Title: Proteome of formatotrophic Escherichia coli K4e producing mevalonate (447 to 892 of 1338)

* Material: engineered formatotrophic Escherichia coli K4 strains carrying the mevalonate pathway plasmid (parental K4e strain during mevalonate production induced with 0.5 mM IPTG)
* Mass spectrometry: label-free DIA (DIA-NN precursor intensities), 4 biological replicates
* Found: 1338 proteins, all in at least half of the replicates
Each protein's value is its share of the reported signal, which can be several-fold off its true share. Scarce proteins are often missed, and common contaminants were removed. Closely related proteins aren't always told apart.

rank,gene,protein_name,abundance (ppm),seen_in
447,tolB,Protein TolB,320,4/4
448,proA,Gamma-glutamyl phosphate reductase,320,4/4
449,msrA,Peptide methionine sulfoxide reductase MsrA,320,4/4
450,rpsU,30S ribosomal protein S21,320,4/4
451,pyrC,Dihydroorotase,320,4/4
452,fabF,3-oxoacyl-[acyl-carrier-protein] synthase 2,310,4/4
453,gcd,Quinoprotein glucose dehydrogenase,310,4/4
454,ygiN,Probable quinol monooxygenase YgiN,310,4/4
455,tnaA,Tryptophanase,310,4/4
456,yfcH,Epimerase family protein YfcH,310,4/4
457,metC,Cystathionine beta-lyase MetC,310,4/4
458,hisJ,Histidine-binding periplasmic protein,310,4/4
459,cpxR,Transcriptional regulatory protein CpxR,310,4/4
460,folE,GTP cyclohydrolase 1,310,4/4
461,yeeZ,Protein YeeZ,310,4/4
462,efp,Elongation factor P,310,4/4
463,pheS,Phenylalanine--tRNA ligase alpha subunit,310,4/4
464,ghrB,Glyoxylate/hydroxypyruvate reductase B,310,4/4
465,tas,Protein tas,300,4/4
466,ptsG,PTS system glucose-specific EIICB component,300,4/4
467,rpmD,50S ribosomal protein L30,300,4/4
468,dcyD,D-cysteine desulfhydrase,300,4/4
469,psd,Phosphatidylserine decarboxylase proenzyme,300,4/4
470,ybiS,"Probable L,D-transpeptidase YbiS",300,4/4
471,rodZ,Cytoskeleton protein RodZ,290,4/4
472,fumA,"Fumarate hydratase class I, aerobic",290,4/4
473,bamC,Outer membrane protein assembly factor BamC,290,4/4
474,ribE,"6,7-dimethyl-8-ribityllumazine synthase",290,4/4
475,ilvN,Acetolactate synthase isozyme 1 small subunit,290,4/4
476,bamB,Outer membrane protein assembly factor BamB,290,4/4
477,lsrF,Uncharacterized aldolase LsrF,290,4/4
478,yhiI,Uncharacterized protein YhiI,280,4/4
479,sthA,Soluble pyridine nucleotide transhydrogenase,280,4/4
480,hisC,Histidinol-phosphate aminotransferase,280,4/4
481,nusB,N utilization substance protein B,280,4/4
482,yiaF,Uncharacterized protein YiaF,280,4/4
483,ybiC,Uncharacterized oxidoreductase YbiC,280,4/4
484,hslV,ATP-dependent protease subunit HslV,270,4/4
485,yejK,Nucleoid-associated protein YejK,270,4/4
486,rnr,Ribonuclease R,270,4/4
487,dsbA,Thiol:disulfide interchange protein DsbA,270,4/4
488,cysJ,Sulfite reductase,270,4/4
489,speB,Agmatinase,270,4/4
490,ivy,Inhibitor of vertebrate lysozyme,270,4/4
491,der,,270,4/4
492,yajC,UPF0092 membrane protein YajC,260,4/4
493,uxuA,Mannonate dehydratase,260,4/4
494,rpoZ,DNA-directed RNA polymerase subunit omega,260,4/4
495,glgB,"1,4-alpha-glucan branching enzyme GlgB",260,4/4
496,yfiF,Uncharacterized tRNA/rRNA methyltransferase YfiF,260,4/4
497,hisB,Histidine biosynthesis bifunctional protein HisB,260,4/4
498,ssb,Single-stranded DNA-binding protein,260,4/4
499,cyoA,Cytochrome bo(3) ubiquinol oxidase subunit 2,260,4/4
500,dkgB,"2,5-diketo-D-gluconic acid reductase B",260,4/4
501,glnB,Nitrogen regulatory protein P-II 1,260,4/4
502,degP,Periplasmic serine endoprotease DegP,260,4/4
503,mgtA,"Magnesium-transporting ATPase, P-type 1",260,4/4
504,hemE,Uroporphyrinogen decarboxylase,250,4/4
505,ybgI,Putative GTP cyclohydrolase 1 type 2,250,4/4
506,pdxJ,Pyridoxine 5'-phosphate synthase,250,4/4
507,nfnB,Oxygen-insensitive NAD(P)H nitroreductase,250,4/4
508,cysS,Cysteine--tRNA ligase,250,4/4
509,tsx,Nucleoside-specific channel-forming protein tsx,250,4/4
510,rnb,Exoribonuclease 2,250,4/4
511,ndk,Nucleoside diphosphate kinase,250,4/4
512,yfhM,Uncharacterized lipoprotein YfhM,250,4/4
513,trxB,Thioredoxin reductase,250,4/4
514,ibpA,Small heat shock protein IbpA,250,4/4
515,acrA,Multidrug efflux pump subunit AcrA,240,4/4
516,kdsA,2-dehydro-3-deoxyphosphooctonate aldolase,240,4/4
517,fldA,Flavodoxin-1,240,4/4
518,pfkB,6-phosphofructokinase isozyme 2,240,4/4
519,hslO,33 kDa chaperonin,240,4/4
520,degQ,Periplasmic pH-dependent serine endoprotease DegQ,240,4/4
521,ygaM,Uncharacterized protein YgaM,240,4/4
522,yecA,Uncharacterized protein YecA,240,4/4
523,glgA,Glycogen synthase,240,4/4
524,ybbN,Uncharacterized protein YbbN,240,4/4
525,qmcA,Protein QmcA,240,4/4
526,pepT,Peptidase T,230,4/4
527,lpoA,Penicillin-binding protein activator LpoA,230,4/4
528,hpt,Hypoxanthine phosphoribosyltransferase,230,4/4
529,ubiE,Ubiquinone/menaquinone biosynthesis C-methyltransferase UbiE,230,4/4
530,ushA,Protein UshA,230,4/4
531,artJ,ABC transporter arginine-binding protein 1,230,4/4
532,yieF,Uncharacterized protein YieF,230,4/4
533,prpD,2-methylcitrate dehydratase,230,4/4
534,hemX,Putative uroporphyrinogen-III C-methyltransferase,230,4/4
535,ndh,NADH dehydrogenase,230,4/4
536,murA,UDP-N-acetylglucosamine 1-carboxyvinyltransferase,230,4/4
537,coaBC,Coenzyme A biosynthesis bifunctional protein CoaBC,220,4/4
538,pspA,Phage shock protein A,220,4/4
539,acrB,Multidrug efflux pump subunit AcrB,220,4/4
540,nrdA,Ribonucleoside-diphosphate reductase 1 subunit alpha,220,4/4
541,rsmH,Ribosomal RNA small subunit methyltransferase H,220,4/4
542,pssA,CDP-diacylglycerol--serine O-phosphatidyltransferase,220,4/4
543,mdoH,Glucans biosynthesis glucosyltransferase H,220,4/4
544,thiE,Thiamine-phosphate synthase,220,4/4
545,yniA,Uncharacterized protein YniA,220,4/4
546,osmF,Putative osmoprotectant uptake system substrate-binding protein OsmF,220,4/4
547,mdtE,Multidrug resistance protein MdtE,220,4/4
548,fbp,"Fructose-1,6-bisphosphatase class 1",220,4/4
549,bepA,Beta-barrel assembly-enhancing protease,220,4/4
550,trpA,Tryptophan synthase alpha chain,220,4/4
551,accC,Biotin carboxylase,220,4/4
552,secB,Protein-export protein SecB,210,4/4
553,lptB,Lipopolysaccharide export system ATP-binding protein LptB,210,4/4
554,cysQ,"3'(2'),5'-bisphosphate nucleotidase CysQ",210,4/4
555,yceF,Maf-like protein YceF,210,4/4
556,glgP,Glycogen phosphorylase,210,4/4
557,prr,Gamma-aminobutyraldehyde dehydrogenase,210,4/4
558,glmS,Glutamine--fructose-6-phosphate aminotransferase [isomerizing],210,4/4
559,pyrG,CTP synthase,210,4/4
560,phnB,Protein PhnB,200,4/4
561,carA,Carbamoyl-phosphate synthase small chain,200,4/4
562,ycbX,Uncharacterized protein YcbX,200,4/4
563,menB,"1,4-Dihydroxy-2-naphthoyl-CoA synthase",200,4/4
564,dppD,Dipeptide transport ATP-binding protein DppD,200,4/4
565,hdhA,7-alpha-hydroxysteroid dehydrogenase,200,4/4
566,nuoF,NADH-quinone oxidoreductase subunit F,200,4/4
567,metB,Cystathionine gamma-synthase,200,4/4
568,ddlA,D-alanine--D-alanine ligase A,200,4/4
569,bamD,Outer membrane protein assembly factor BamD,200,4/4
570,frmA,S-(hydroxymethyl)glutathione dehydrogenase,200,4/4
571,manA,Mannose-6-phosphate isomerase,200,4/4
572,mgsA,Methylglyoxal synthase,200,4/4
573,yhjJ,Protein YhjJ,200,4/4
574,dcp,Peptidyl-dipeptidase dcp,200,4/4
575,minE,Cell division topological specificity factor,200,4/4
576,elaB,Protein ElaB,190,4/4
577,cyoB,Cytochrome bo(3) ubiquinol oxidase subunit 1,190,4/4
578,galM,Aldose 1-epimerase,190,4/4
579,nrdR,Transcriptional repressor NrdR,190,4/4
580,nlpA,Lipoprotein 28,190,4/4
581,yebC,Probable transcriptional regulatory protein YebC,190,4/4
582,corA,Magnesium transport protein CorA,190,4/4
583,rbfA,Ribosome-binding factor A,190,4/4
584,yncE,Uncharacterized protein YncE,190,4/4
585,bglA,6-phospho-beta-glucosidase BglA,190,4/4
586,hemL,"Glutamate-1-semialdehyde 2,1-aminomutase",190,4/4
587,grcA,Autonomous glycyl radical cofactor,190,4/4
588,hemB,Delta-aminolevulinic acid dehydratase,190,4/4
589,yeaY,Uncharacterized lipoprotein YeaY,190,4/4
590,ybhC,Putative acyl-CoA thioester hydrolase YbhC,190,4/4
591,trpB,Tryptophan synthase beta chain,190,4/4
592,dcrB,Protein DcrB,190,4/4
593,yqiC,Uncharacterized protein YqiC,190,4/4
594,yibT,Uncharacterized protein YibT,190,4/4
595,lolB,Outer-membrane lipoprotein LolB,190,4/4
596,malE,Maltose-binding periplasmic protein,190,4/4
597,livK,Leucine-specific-binding protein,190,4/4
598,ubiF,"2-octaprenyl-3-methyl-6-methoxy-1,4-benzoquinol hydroxylase",190,4/4
599,rpsN,30S ribosomal protein S14,190,4/4
600,yjgA,UPF0307 protein YjgA,190,4/4
601,manZ,Mannose permease IID component,190,4/4
602,iscU,Iron-sulfur cluster assembly scaffold protein IscU,190,4/4
603,metA,Homoserine O-succinyltransferase,180,4/4
604,dxs,1-deoxy-D-xylulose-5-phosphate synthase,180,4/4
605,proQ,ProP effector,180,4/4
606,engB,Probable GTP-binding protein EngB,180,4/4
607,mlaA,Probable phospholipid-binding lipoprotein MlaA,180,4/4
608,srmB,ATP-dependent RNA helicase SrmB,180,4/4
609,thiC,Phosphomethylpyrimidine synthase,180,4/4
610,deoA,Thymidine phosphorylase,180,4/4
611,ydcF,Protein YdcF,180,4/4
612,clpX,ATP-dependent Clp protease ATP-binding subunit ClpX,180,4/4
613,rcsB,Transcriptional regulatory protein RcsB,180,4/4
614,yggX,Probable Fe(2+)-trafficking protein,180,4/4
615,rpe,Ribulose-phosphate 3-epimerase,180,4/4
616,slt,Soluble lytic murein transglycosylase,180,4/4
617,fabZ,3-hydroxyacyl-[acyl-carrier-protein] dehydratase FabZ,170,4/4
618,obgE,,170,4/4
619,ucpA,Oxidoreductase UcpA,170,4/4
620,infA,Translation initiation factor IF-1,170,4/4
621,xseB,Exodeoxyribonuclease 7 small subunit,170,4/4
622,selB,Selenocysteine-specific elongation factor,170,4/4
623,kdsB,3-deoxy-manno-octulosonate cytidylyltransferase,170,4/4
624,cdd,Cytidine deaminase,170,4/4
625,msyB,Acidic protein MsyB,170,4/4
626,ybiT,Uncharacterized ABC transporter ATP-binding protein YbiT,160,4/4
627,yccJ,Uncharacterized protein YccJ,160,4/4
628,rpmA,50S ribosomal protein L27,160,4/4
629,asnB,Asparagine synthetase B [glutamine-hydrolyzing],160,4/4
630,ydiH,Uncharacterized protein YdiH,160,4/4
631,hinT,HIT-like protein HinT,160,4/4
632,ydcJ,Uncharacterized protein YdcJ,160,4/4
633,prfC,Peptide chain release factor 3,160,4/4
634,raiA,Ribosome-associated inhibitor A,160,4/4
635,lysC,Lysine-sensitive aspartokinase 3,160,4/4
636,prmB,50S ribosomal protein L3 glutamine methyltransferase,160,4/4
637,cysE,Serine acetyltransferase,160,4/4
638,ybaA,Uncharacterized protein YbaA,160,4/4
639,lpxA,Acyl-[acyl-carrier-protein]--UDP-N-acetylglucosamine O-acyltransferase,150,4/4
640,sodC,Superoxide dismutase,150,4/4
641,mdoD,Glucans biosynthesis protein D,150,4/4
642,yraP,Uncharacterized protein YraP,150,4/4
643,metN,Methionine import ATP-binding protein MetN,150,4/4
644,lamB,Maltoporin,150,4/4
645,trpS,Tryptophan--tRNA ligase,150,4/4
646,maeA,NAD-dependent malic enzyme,150,4/4
647,ilvD,Dihydroxy-acid dehydratase,150,4/4
648,ptsP,Phosphoenolpyruvate-protein phosphotransferase PtsP,150,4/4
649,ydgJ,Uncharacterized oxidoreductase YdgJ,150,4/4
650,gpmI,"2,3-bisphosphoglycerate-independent phosphoglycerate mutase",150,4/4
651,ychN,Protein YchN,150,4/4
652,metL,Bifunctional aspartokinase/homoserine dehydrogenase 2,150,4/4
653,yhhW,"Quercetin 2,3-dioxygenase",150,4/4
654,argB,Acetylglutamate kinase,150,4/4
655,yhbJ,UPF0042 nucleotide-binding protein YhbJ,150,4/4
656,fic,Probable adenosine monophosphate-protein transferase fic,150,4/4
657,dadA,D-amino acid dehydrogenase small subunit,150,4/4
658,yegP,UPF0339 protein YegP,150,4/4
659,dppF,Dipeptide transport ATP-binding protein DppF,150,4/4
660,ribC,Riboflavin synthase,150,4/4
661,bcp,Putative peroxiredoxin bcp,150,4/4
662,ispG,4-hydroxy-3-methylbut-2-en-1-yl diphosphate synthase,150,4/4
663,yhbY,RNA-binding protein YhbY,150,4/4
664,yebV,Uncharacterized protein YebV,140,4/4
665,ybaB,Nucleoid-associated protein YbaB,140,4/4
666,pdxB,Erythronate-4-phosphate dehydrogenase,140,4/4
667,sstT,Serine/threonine transporter SstT,140,4/4
668,rapA,RNA polymerase-associated protein RapA,140,4/4
669,kdgR,Transcriptional regulator KdgR,140,4/4
670,yajG,Uncharacterized lipoprotein YajG,140,4/4
671,hflX,,140,4/4
672,yecD,Isochorismatase family protein YecD,140,4/4
673,sspB,Stringent starvation protein B,140,4/4
674,yfiQ,Uncharacterized protein YfiQ,140,4/4
675,ybdR,Uncharacterized zinc-type alcohol dehydrogenase-like protein YbdR,140,4/4
676,ugpB,sn-glycerol-3-phosphate-binding periplasmic protein UgpB,140,4/4
677,atpC,ATP synthase epsilon chain,140,4/4
678,dadX,"Alanine racemase, catabolic",140,4/4
679,gnsB,Protein GnsB,140,4/4
680,apt,Adenine phosphoribosyltransferase,140,4/4
681,hscA,Chaperone protein HscA,140,4/4
682,hdeA,Acid stress chaperone HdeA,140,4/4
683,erfK,"Probable L,D-transpeptidase ErfK/SrfK",140,4/4
684,moeA,Molybdopterin molybdenumtransferase,140,4/4
685,xthA,Exodeoxyribonuclease III,140,4/4
686,speE,Spermidine synthase,140,4/4
687,ligA,DNA ligase,140,4/4
688,erpA,Iron-sulfur cluster insertion protein ErpA,140,4/4
689,elbB,Enhancing lycopene biosynthesis protein 2,130,4/4
690,seqA,Negative modulator of initiation of replication,130,4/4
691,sufS,Cysteine desulfurase,130,4/4
692,hpf,Ribosome hibernation promoting factor,130,4/4
693,purU,Formyltetrahydrofolate deformylase,130,4/4
694,glnQ,Glutamine transport ATP-binding protein GlnQ,130,4/4
695,yiiM,Protein YiiM,130,4/4
696,ydeI,Uncharacterized protein YdeI,130,4/4
697,pheA,P-protein,130,4/4
698,accB,Biotin carboxyl carrier protein of acetyl-CoA carboxylase,130,4/4
699,lpxB,Lipid-A-disaccharide synthase,130,4/4
700,sufC,Probable ATP-dependent transporter SufC,130,4/4
701,rseB,Sigma-E factor regulatory protein RseB,130,4/4
702,frdA,Fumarate reductase flavoprotein subunit,130,4/4
703,yadG,Uncharacterized ABC transporter ATP-binding protein YadG,130,4/4
704,nuoB,NADH-quinone oxidoreductase subunit B,130,4/4
705,ycbL,Uncharacterized protein YcbL,130,4/4
706,yhbO,Protein YhbO,130,4/4
707,tldD,Protein TldD,130,4/4
708,lptE,LPS-assembly lipoprotein LptE,130,4/4
709,yhhA,Uncharacterized protein YhhA,130,4/4
710,ygfF,Uncharacterized oxidoreductase YgfF,130,4/4
711,ghrA,Glyoxylate/hydroxypyruvate reductase A,130,4/4
712,msbA,Lipid A export ATP-binding/permease protein MsbA,130,4/4
713,yhbS,Uncharacterized N-acetyltransferase YhbS,120,4/4
714,yidC,Membrane protein insertase YidC,120,4/4
715,trpE,Anthranilate synthase component 1,120,4/4
716,yedD,Uncharacterized lipoprotein YedD,120,4/4
717,amn,AMP nucleosidase,120,4/4
718,ilvH,Acetolactate synthase isozyme 3 small subunit,120,4/4
719,yoaB,RutC family protein YoaB,120,4/4
720,gpsA,Glycerol-3-phosphate dehydrogenase,120,4/4
721,trmJ,tRNA (cytidine/uridine-2'-O-)-methyltransferase TrmJ,120,4/4
722,lsrB,Autoinducer 2-binding protein LsrB,120,4/4
723,otsB,Trehalose-6-phosphate phosphatase,120,4/4
724,htpX,Protease HtpX,120,4/4
725,artP,Arginine transport ATP-binding protein ArtP,120,4/4
726,ysgA,Putative carboxymethylenebutenolidase,120,4/4
727,rmf,Ribosome modulation factor,120,4/4
728,lpoB,Penicillin-binding protein activator LpoB,120,4/4
729,anmK,Anhydro-N-acetylmuramic acid kinase,120,4/4
730,ptsN,Nitrogen regulatory protein,120,4/4
731,yibN,Uncharacterized protein YibN,120,4/4
732,murG,UDP-N-acetylglucosamine--N-acetylmuramyl-(pentapeptide) pyrophosphoryl-undecaprenol N-acetylglucosamine transferase,120,4/4
733,frdB,Fumarate reductase iron-sulfur subunit,120,4/4
734,mlaD,Probable phospholipid ABC transporter-binding protein MlaD,120,4/4
735,cls,Cardiolipin synthase,120,4/4
736,yodD,Uncharacterized protein YodD,120,4/4
737,msrB,Peptide methionine sulfoxide reductase MsrB,120,4/4
738,proC,Pyrroline-5-carboxylate reductase,120,4/4
739,yihX,Alpha-D-glucose-1-phosphate phosphatase YihX,120,4/4
740,ygdH,LOG family protein YgdH,120,4/4
741,glf,UDP-galactopyranose mutase,120,4/4
742,yahO,Uncharacterized protein YahO,120,4/4
743,rdgC,Recombination-associated protein RdgC,120,4/4
744,def,Peptide deformylase,120,4/4
745,ycaR,UPF0434 protein YcaR,120,4/4
746,yohF,Uncharacterized oxidoreductase YohF,110,4/4
747,mtfA,Protein MtfA,110,4/4
748,solA,N-methyl-L-tryptophan oxidase,110,4/4
749,grxC,Glutaredoxin-3,110,4/4
750,uspD,Universal stress protein D,110,4/4
751,fmt,Methionyl-tRNA formyltransferase,110,4/4
752,yeiG,S-formylglutathione hydrolase YeiG,110,4/4
753,thiM,Hydroxyethylthiazole kinase,110,4/4
754,spy,Spheroplast protein Y,110,4/4
755,dnaN,DNA polymerase III subunit beta,110,4/4
756,ychF,Ribosome-binding ATPase YchF,110,4/4
757,ycgM,Uncharacterized protein YcgM,110,4/4
758,cmk,Cytidylate kinase,110,4/4
759,malP,Maltodextrin phosphorylase,110,4/4
760,gatC,Galactitol permease IIC component,110,4/4
761,narL,Nitrate/nitrite response regulator protein NarL,110,4/4
762,ytfQ,ABC transporter periplasmic-binding protein YtfQ,110,4/4
763,yhbW,Uncharacterized protein YhbW,110,4/4
764,gltD,Glutamate synthase,110,4/4
765,prpB,Methylisocitrate lyase,110,4/4
766,ygjR,Uncharacterized oxidoreductase YgjR,110,4/4
767,ygfB,UPF0149 protein YgfB,110,4/4
768,malY,Protein MalY,110,3/4
769,treF,Cytoplasmic trehalase,110,4/4
770,cra,Catabolite repressor/activator,110,4/4
771,avtA,Valine--pyruvate aminotransferase,110,4/4
772,folD,Bifunctional protein FolD,110,4/4
773,aroB,3-dehydroquinate synthase,110,4/4
774,yeaD,Putative glucose-6-phosphate 1-epimerase,100,4/4
775,ddlB,D-alanine--D-alanine ligase B,100,4/4
776,aroA,3-phosphoshikimate 1-carboxyvinyltransferase,100,4/4
777,secY,Protein translocase subunit SecY,100,4/4
778,yjbR,Uncharacterized protein YjbR,100,4/4
779,thiF,Sulfur carrier protein ThiS adenylyltransferase,100,4/4
780,yhfA,Protein YhfA,100,4/4
781,ahr,Aldehyde reductase Ahr,100,4/4
782,ftnA,Ferritin-1,100,4/4
783,yjdC,HTH-type transcriptional regulator YjdC,100,4/4
784,cpxP,Periplasmic protein CpxP,100,4/4
785,mog,Molybdopterin adenylyltransferase,99,4/4
786,prc,Tail-specific protease,99,4/4
787,EILECFFEGRPIR,Formate dehydrogenase,98,4/4
788,phnA,Protein PhnA,98,4/4
789,ybhG,UPF0194 membrane protein YbhG,97,4/4
790,plsX,Phosphate acyltransferase,97,4/4
791,ilvE,Branched-chain-amino-acid aminotransferase,97,4/4
792,aroC,Chorismate synthase,95,4/4
793,rimM,Ribosome maturation factor RimM,93,4/4
794,ymdB,O-acetyl-ADP-ribose deacetylase,93,4/4
795,usg,USG-1 protein,93,4/4
796,rsuA,Ribosomal small subunit pseudouridine synthase A,93,4/4
797,yeiP,Elongation factor P-like protein,93,4/4
798,purD,Phosphoribosylamine--glycine ligase,93,4/4
799,nagA,N-acetylglucosamine-6-phosphate deacetylase,92,4/4
800,codA,Cytosine deaminase,92,4/4
801,mlaF,Probable phospholipid import ATP-binding protein MlaF,92,4/4
802,argH,Argininosuccinate lyase,92,4/4
803,mipA,MltA-interacting protein,91,4/4
804,lipA,Lipoyl synthase,91,4/4
805,uvrB,UvrABC system protein B,91,4/4
806,yciI,Protein YciI,90,4/4
807,fdhE,Protein FdhE,90,4/4
808,yqgE,UPF0301 protein YqgE,89,4/4
809,ubiD,3-octaprenyl-4-hydroxybenzoate carboxy-lyase,89,4/4
810,ppsR,Phosphoenolpyruvate synthase regulatory protein,89,4/4
811,kgtP,Alpha-ketoglutarate permease,88,4/4
812,fpr,Ferredoxin--NADP reductase,88,4/4
813,znuA,High-affinity zinc uptake system protein ZnuA,88,4/4
814,dapB,4-hydroxy-tetrahydrodipicolinate reductase,87,4/4
815,mrp,Protein mrp,87,4/4
816,rpoS,RNA polymerase sigma factor RpoS,87,4/4
817,yggL,Uncharacterized protein YggL,87,4/4
818,fruA,PTS system fructose-specific EIIBC component,87,4/4
819,mpl,UDP-N-acetylmuramate:L-alanyl-gamma-D-glutamyl-meso-diaminopimelate ligase,87,4/4
820,moaC,Cyclic pyranopterin monophosphate synthase accessory protein,87,4/4
821,fre,NAD(P)H-flavin reductase,87,4/4
822,ygiC,Putative acid--amine ligase YgiC,86,4/4
823,ribD,Riboflavin biosynthesis protein RibD,85,4/4
824,aslA,Arylsulfatase,85,4/4
825,trpC,Tryptophan biosynthesis protein TrpCF,85,4/4
826,lpxD,UDP-3-O-(3-hydroxymyristoyl)glucosamine N-acyltransferase,85,4/4
827,fepA,Ferrienterobactin receptor,85,4/4
828,yeaK,Uncharacterized protein YeaK,84,4/4
829,tyrR,Transcriptional regulatory protein TyrR,84,4/4
830,metJ,Met repressor,84,4/4
831,nrdB,Ribonucleoside-diphosphate reductase 1 subunit beta,83,4/4
832,corC,Magnesium and cobalt efflux protein CorC,82,4/4
833,ecnB,Entericidin B,82,4/4
834,fucO,Lactaldehyde reductase,82,4/4
835,fruB,Multiphosphoryl transfer protein,82,4/4
836,xylB,Xylulose kinase,82,4/4
837,ppiA,Peptidyl-prolyl cis-trans isomerase A,82,4/4
838,thrB,Homoserine kinase,82,4/4
839,murC,UDP-N-acetylmuramate--L-alanine ligase,82,4/4
840,ydcI,Uncharacterized HTH-type transcriptional regulator YdcI,81,4/4
841,yjgR,Uncharacterized protein YjgR,81,4/4
842,lolA,Outer-membrane lipoprotein carrier protein,81,4/4
843,argA,Amino-acid acetyltransferase,81,4/4
844,sbmC,DNA gyrase inhibitor,80,4/4
845,ybgK,Uncharacterized protein YbgK,80,4/4
846,zipA,Cell division protein ZipA,80,4/4
847,potA,Spermidine/putrescine import ATP-binding protein PotA,79,4/4
848,pyrH,Uridylate kinase,79,4/4
849,aroE,Shikimate dehydrogenase,79,4/4
850,mnmE,tRNA modification GTPase MnmE,79,4/4
851,yifE,UPF0438 protein YifE,79,4/4
852,rraB,Regulator of ribonuclease activity B,79,4/4
853,rnk,Regulator of nucleoside diphosphate kinase,78,4/4
854,murD,UDP-N-acetylmuramoylalanine--D-glutamate ligase,78,4/4
855,yrdA,Protein YrdA,78,4/4
856,fucI,L-fucose isomerase,78,4/4
857,wbbI,"Beta-1,6-galactofuranosyltransferase WbbI",78,4/4
858,proB,Glutamate 5-kinase,78,4/4
859,loiP,Metalloprotease LoiP,78,4/4
860,purF,Amidophosphoribosyltransferase,77,4/4
861,cpdB,"2',3'-cyclic-nucleotide 2'-phosphodiesterase/3'-nucleotidase",77,4/4
862,nagE,PTS system N-acetylglucosamine-specific EIICBA component,76,4/4
863,ftsA,Cell division protein FtsA,76,4/4
864,tyrA,T-protein,76,4/4
865,rspA,Starvation-sensing protein RspA,75,4/4
866,pitA,Low-affinity inorganic phosphate transporter 1,75,4/4
867,ydiZ,Uncharacterized protein YdiZ,74,4/4
868,ygiW,Protein YgiW,74,4/4
869,ribB,"3,4-dihydroxy-2-butanone 4-phosphate synthase",74,4/4
870,yfgM,UPF0070 protein YfgM,74,4/4
871,gpt,Xanthine phosphoribosyltransferase,73,4/4
872,pdxH,Pyridoxine/pyridoxamine 5'-phosphate oxidase,73,4/4
873,yffS,Uncharacterized protein YffS,72,4/4
874,cspD,Cold shock-like protein CspD,72,4/4
875,purE,N5-carboxyaminoimidazole ribonucleotide mutase,72,4/4
876,argE,Acetylornithine deacetylase,72,4/4
877,rbsD,D-ribose pyranase,72,4/4
878,gsiB,Glutathione-binding protein GsiB,72,4/4
879,pth,Peptidyl-tRNA hydrolase,71,4/4
880,yiiD,Uncharacterized protein YiiD,71,4/4
881,yddH,Uncharacterized protein YddH,71,4/4
882,yejM,Inner membrane protein YejM,70,4/4
883,mak,Fructokinase,70,4/4
884,entB,Isochorismatase,70,4/4
885,iscR,HTH-type transcriptional regulator IscR,70,4/4
886,pncB,Nicotinate phosphoribosyltransferase,70,4/4
887,cydC,ATP-binding/permease protein CydC,69,4/4
888,yggS,UPF0001 protein YggS,69,4/4
889,serB,Phosphoserine phosphatase,69,4/4
890,trpR,Trp operon repressor,69,4/4
891,hemY,Protein HemY,68,4/4
892,yihD,Protein YihD,68,4/4